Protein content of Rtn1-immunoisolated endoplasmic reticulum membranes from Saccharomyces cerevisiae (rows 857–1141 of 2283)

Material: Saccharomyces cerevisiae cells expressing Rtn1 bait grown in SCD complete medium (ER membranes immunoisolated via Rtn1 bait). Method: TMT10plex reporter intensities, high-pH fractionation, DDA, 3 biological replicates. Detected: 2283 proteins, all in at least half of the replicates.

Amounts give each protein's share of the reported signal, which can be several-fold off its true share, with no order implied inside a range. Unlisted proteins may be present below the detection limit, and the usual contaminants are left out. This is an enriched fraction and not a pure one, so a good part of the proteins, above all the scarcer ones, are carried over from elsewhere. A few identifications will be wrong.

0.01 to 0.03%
  AAC3; annotated in: mitochondrion
  AAT1; annotated in: mitochondrion
  ACT1; annotated in: cytoplasm and cytoskeleton
  ADH3; annotated in: mitochondrion
  AFG2; annotated in: cytoplasm
  AGP1; annotated in: cell membrane
  AIM46; annotated in: mitochondrion
  AKL1
  ALG13; annotated in: endoplasmic reticulum
  AMD1
  ANR2; annotated in: lipid droplet
  APL2; annotated in: cell membrane and membrane
  APL3; annotated in: cell membrane and membrane
  APL4; annotated in: cytoplasm and Golgi
  APL5; annotated in: Golgi and cytoplasmic vesicle
  ASG1; annotated in: nucleus
  ASM4; annotated in: nucleus and nuclear pore complex
  ATM1; annotated in: mitochondrion
  AVT4; annotated in: vacuole
  AVT5; annotated in: vacuole
  BCY1; annotated in: cytoplasm and nucleus
  BEM1; annotated in: cytoplasm and cytoskeleton
  BET1; annotated in: Golgi and endoplasmic reticulum
  BGL2; annotated in: secreted and cell wall
  BMS1; annotated in: cytoplasm and nucleus
  BOI2; annotated in: bud and bud neck
  BRE1; annotated in: nucleus
  BRE5
  BSD2; annotated in: endoplasmic reticulum and vacuole
  BUL2; annotated in: cytoplasm
  BXI1; annotated in: endoplasmic reticulum and vacuole
  BZZ1; annotated in: cytoplasm and cytoskeleton
  CAF40; annotated in: cytoplasm and nucleus
  CBP6; annotated in: mitochondrion
  CCA1; annotated in: mitochondrion and cytoplasm
  CCT2; annotated in: cytoplasm
  CDC28
  CET1; annotated in: nucleus
  CEX1; annotated in: cytoplasm
  CNE1; annotated in: endoplasmic reticulum
  COG3; annotated in: Golgi
  COQ2; annotated in: mitochondrion
  COT1; annotated in: vacuole
  COX5A; annotated in: mitochondrion
  COX9; annotated in: mitochondrion
  CPA1; annotated in: cytoplasm
  CPS1; annotated in: vacuole
  CWH41; annotated in: endoplasmic reticulum
  CYK3; annotated in: cytoplasm and bud neck
  DBF2; annotated in: cytoplasm and cytoskeleton
  DBP10; annotated in: nucleus and nucleolus
  DBP9; annotated in: nucleus and nucleolus
  DCP2; annotated in: cytoplasm and p-body
  DFG10; annotated in: endoplasmic reticulum
  DJP1; annotated in: cytoplasm
  DOM34; annotated in: cytoplasm
  DRS1; annotated in: nucleus and nucleolus
  DST1; annotated in: nucleus
  ECM16; annotated in: nucleus and nucleolus
  ECM7; annotated in: membrane
  EDC3; annotated in: cytoplasm and p-body
  EMA19; annotated in: endoplasmic reticulum
  EMC10; annotated in: endoplasmic reticulum
  EMC5; annotated in: endoplasmic reticulum
  ENV9; annotated in: lipid droplet and membrane
  ERG2; annotated in: endoplasmic reticulum
  ERG24; annotated in: membrane
  ERP5; annotated in: endoplasmic reticulum
  ERP6; annotated in: endoplasmic reticulum
  ESBP6; annotated in: endoplasmic reticulum
  ETT1; annotated in: nucleus
  FEN2; annotated in: cell membrane
  FET3; annotated in: cell membrane
  FMP42; annotated in: vacuole
  FUN30; annotated in: nucleus and chromosome
  FZO1; annotated in: mitochondrion
  GCD11; annotated in: cytoplasm and cytosol
  GCN2; annotated in: cytoplasm
  GGA2; annotated in: Golgi
  GLE1; annotated in: nucleus and nuclear pore complex
  GMH1; annotated in: Golgi and endoplasmic reticulum
  GPI17; annotated in: endoplasmic reticulum
  GRX7
  GSP1; annotated in: nucleus
  GUT2; annotated in: mitochondrion
  HFL1; annotated in: vacuole
  HGH1
  HOM3
  HRR25; annotated in: cytoplasm and nucleus
  HSP42
  HSP78; annotated in: mitochondrion
  HSP82; annotated in: cytoplasm
  HXT2; annotated in: membrane
  HXT5; annotated in: membrane
  IDH2; annotated in: mitochondrion
  IKI3; annotated in: cytoplasm and nucleus
  ILV1; annotated in: mitochondrion
  IMP2'
  INA22; annotated in: mitochondrion
  IPT1; annotated in: Golgi
  IRA2; annotated in: cytoplasm
  IRR1; annotated in: nucleus and chromosome
  ISW1; annotated in: nucleus
  IZH3; annotated in: endoplasmic reticulum
  KIN4
  KRE5; annotated in: endoplasmic reticulum
  LAS21; annotated in: endoplasmic reticulum
  LCL2
  LPL1; annotated in: lipid droplet and membrane
  LSG1; annotated in: cytoplasm
  MCA1; annotated in: cytoplasm and nucleus
  MCK1
  MCM3; annotated in: nucleus
  MCM5; annotated in: nucleus
  MCY1; annotated in: mitochondrion
  MDR1; annotated in: cytoplasm
  MEF1; annotated in: mitochondrion
  MHP1; annotated in: cytoplasm and cytoskeleton
  MIA40; annotated in: mitochondrion
  MIC12; annotated in: mitochondrion
  MIC26; annotated in: mitochondrion
  MPM1; annotated in: mitochondrion
  MPO1; annotated in: endoplasmic reticulum
  MPS3; annotated in: nucleus and cytoplasm
  MPT5; annotated in: cytoplasm
  MRD1; annotated in: nucleus
  MRPL23; annotated in: mitochondrion
  MRPL31; annotated in: mitochondrion
  MSB2; annotated in: cell membrane
  MSC3; annotated in: cell membrane
  MSS116; annotated in: mitochondrion
  MTR4; annotated in: nucleus
  MYO5; annotated in: cytoplasm and cytoskeleton
  NAB6; annotated in: cytoplasm
  NAT1; annotated in: cytoplasm
  NCA2; annotated in: mitochondrion
  NDC1; annotated in: nucleus and nuclear pore complex
  NDI1; annotated in: mitochondrion
  NIT3
  NMD2; annotated in: cytoplasm
  NMD5; annotated in: nucleus and cytoplasm
  NOP14; annotated in: nucleus and nucleolus
  NOP8; annotated in: nucleus and nucleolus
  NOP9; annotated in: nucleus and nucleolus
  NOT3; annotated in: cytoplasm and nucleus
  NPR1; annotated in: cytoplasm
  NTH1; annotated in: cytoplasm
  NUP159; annotated in: nucleus and nuclear pore complex
  NUP188; annotated in: nucleus and nuclear pore complex
  OAC1; annotated in: mitochondrion
  ODC2; annotated in: mitochondrion
  OMA1; annotated in: mitochondrion
  OSH3; annotated in: cytoplasm and endoplasmic reticulum
  OST1; annotated in: endoplasmic reticulum
  PAD1; annotated in: mitochondrion
  PAN3; annotated in: cytoplasm
  PBP1; annotated in: cytoplasm and nucleus
  PCP1; annotated in: mitochondrion
  PDA1; annotated in: mitochondrion
  PEP12; annotated in: membrane
  PEX17; annotated in: peroxisome
  PEX2; annotated in: peroxisome
  PGM1; annotated in: cytoplasm
  PHO91; annotated in: vacuole
  PLB2; annotated in: secreted and cell wall
  PNO1; annotated in: cytoplasm and nucleus
  POL1; annotated in: nucleus
  POL2; annotated in: nucleus
  POL5; annotated in: nucleus and nucleolus
  POP1; annotated in: cytoplasm and nucleus
  PPN1; annotated in: vacuole and cytoplasm
  PRO3
  PRP43; annotated in: nucleus
  PUF4
  PUP1; annotated in: cytoplasm and nucleus
  QDR3; annotated in: cell membrane
  RAD50; annotated in: nucleus and chromosome
  RCF2; annotated in: mitochondrion
  RDH54; annotated in: nucleus
  RFC2; annotated in: nucleus
  RFC3; annotated in: nucleus
  RGR1; annotated in: nucleus
  RIF1; annotated in: nucleus and chromosome
  RIP1; annotated in: mitochondrion
  RKR1; annotated in: nucleus and cytoplasm
  RLI1; annotated in: cytoplasm and nucleus
  RML2; annotated in: mitochondrion
  ROK1; annotated in: nucleus and nucleolus
  RPA49; annotated in: nucleus and nucleolus
  RPL37A; annotated in: cytoplasm
  RPN7; annotated in: nucleus
  RPS1A; annotated in: cytoplasm
  RPS28A; annotated in: cytoplasm
  RQC2; annotated in: cytoplasm
  RRM3; annotated in: nucleus and chromosome
  RSA3; annotated in: nucleus and nucleolus
  RSC58; annotated in: nucleus
  RSC9; annotated in: nucleus
  RTF1; annotated in: nucleus and nucleoplasm
  RUP1; annotated in: cytoplasm and nucleus
  RVS161; annotated in: cytoplasm and cytoskeleton
  SAC7; annotated in: cytoplasm and cytoskeleton
  SAM3; annotated in: membrane and endoplasmic reticulum
  SAM37; annotated in: mitochondrion
  SCJ1; annotated in: endoplasmic reticulum
  SCO1; annotated in: mitochondrion
  SCW4; annotated in: secreted and cell wall
  SEA4; annotated in: cytoplasm and vacuole
  SEC10
  SEC2; annotated in: bud neck and bud tip
  SEC23; annotated in: cytoplasmic vesicle and copii-coated vesicle membrane
  SEC27; annotated in: cytoplasm and Golgi
  SEC39; annotated in: endoplasmic reticulum
  SEC6; annotated in: cytoplasm
  SEN54; annotated in: nucleus and endomembrane system
  SIN3; annotated in: nucleus
  SKG6; annotated in: membrane
  SKI2; annotated in: cytoplasm
  SKI3; annotated in: cytoplasm and nucleus
  SLG1; annotated in: cell membrane
  SMY2; annotated in: cytoplasm
  SNF5; annotated in: nucleus
  SOG2; annotated in: cytoplasm
  SPN1; annotated in: nucleus
  SRP68; annotated in: cytoplasm and nucleus
  SRP72; annotated in: cytoplasm and endoplasmic reticulum
  SSA4; annotated in: cytoplasm
  SSD1
  SST2
  STE18; annotated in: membrane
  STE2; annotated in: cell membrane
  STE20; annotated in: cytoplasm and nucleus
  STE5; annotated in: cytoplasm
  SUR1; annotated in: membrane
  SVL3; annotated in: cytoplasm and bud
  SXM1; annotated in: cytoplasm and nucleus
  TAF12; annotated in: nucleus
  TCD1; annotated in: mitochondrion
  TCD2; annotated in: mitochondrion
  TGL3; annotated in: lipid droplet
  THO2; annotated in: nucleus
  TIM11; annotated in: mitochondrion
  TIM18; annotated in: mitochondrion
  TMA23; annotated in: nucleus and nucleolus
  TNA1; annotated in: membrane
  TOM1; annotated in: nucleus and nucleolus
  TOM22; annotated in: mitochondrion
  TPD3
  TRM3; annotated in: cytoplasm
  TRS23; annotated in: Golgi and endoplasmic reticulum
  TSL1; annotated in: cytoplasm
  TUB2; annotated in: cytoplasm and cytoskeleton
  TUP1; annotated in: nucleus
  UBC7; annotated in: endoplasmic reticulum
  UBP10; annotated in: nucleus and chromosome
  UBR1
  UFD2; annotated in: cytoplasm and nucleus
  UIP3; annotated in: nucleus and cell membrane
  URA4
  URA7
  UTP22; annotated in: nucleus and nucleolus
  VPH2; annotated in: endoplasmic reticulum
  VPS16; annotated in: cytoplasm and vacuole
  VPS17; annotated in: endomembrane system
  VPS29
  VPS4; annotated in: endosome membrane
  YBL086C
  YBR126W-A; annotated in: endoplasmic reticulum and membrane
  YDJ1; annotated in: cytoplasm and perinuclear region
  YDL180W; annotated in: vacuole
  YDR476C; annotated in: endoplasmic reticulum
  YGL117W
  YGR111W
  YIL067C; annotated in: vacuole
  YIL077C; annotated in: mitochondrion
  YKR018C; annotated in: cytoplasm and nucleus
  YLR036C; annotated in: membrane
  YNL095C; annotated in: membrane
  YNL115C; annotated in: vacuole
  YOR131C; annotated in: cytoplasm and nucleus
  YPT11; annotated in: endoplasmic reticulum and bud tip
  YRB2; annotated in: nucleus
  YRO2; annotated in: membrane
  YSC83; annotated in: mitochondrion
  ZRT1; annotated in: membrane